COA1 Cytochrome c oxidase assembly factor 1 in Saccharomyces cerevisiae [P40452]

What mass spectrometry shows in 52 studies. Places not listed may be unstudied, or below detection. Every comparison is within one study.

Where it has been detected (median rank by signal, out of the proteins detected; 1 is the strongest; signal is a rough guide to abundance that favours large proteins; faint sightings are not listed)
* cultured cells — rank 1800 of 3800 (40 studies, middle half 1500 to 2200)

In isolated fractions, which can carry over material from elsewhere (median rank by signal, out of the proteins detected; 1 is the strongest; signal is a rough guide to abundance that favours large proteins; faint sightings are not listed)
* cultured cells, mitochondria — rank 250 of 2600 (5 studies, 200 to 570)

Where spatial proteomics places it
* mitochondrion — yeast cells

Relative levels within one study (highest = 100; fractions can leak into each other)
* fractions of cultured cells: 3,000 g pellet 100, 1,000 g pellet 91, 6,000 g pellet 41

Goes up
* BY4741 yeast cells | NatA knockout vs wild type, both grown on glycerol | 4.4x (n=3)
* Saccharomyces cerevisiae cells | ethanol vs glucose as carbon source, wild type | 3.2x (n=4)

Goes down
* Saccharomyces cerevisiae chemostat cultures at dilution rate 0.2 per hour | nitrogen limitation (C/N 50) vs carbon limitation | 1.5x (n=2)
* Saccharomyces cerevisiae chemostat cultures at dilution rate 0.2 per hour | nitrogen limitation (C/N 115) vs carbon limitation | 1.6x (n=2)
* Saccharomyces cerevisiae cells | 42 °C for 60 min vs 25 °C, Hsf1-depleted Msn2/4-deleted cells | 2.7x (n=3)
* Saccharomyces cerevisiae anchor-away strain cells | 42 °C for 30 min vs 25 °C, Hsf1-depleted Msn2/4-deleted cells | 2.6x (n=3)

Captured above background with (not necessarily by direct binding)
* Protein A affinity purifications from Saccharomyces cerevisiae mitochondria | Mic60-PA pull-down vs untagged wild-type control | 7x (n=4)
* Psd1-His containing complexes from mitochondria of Saccharomyces cerevisiae | Psd1-His vs untagged wild type | 4.3x (n=4)
* streptavidin pull-downs of biotinylated proteins from isolated mitochondria of Saccharomyces cerevisiae | intermembrane space APEX vs no APEX, wild type | quantified only in WT IMS-APEX (n=4)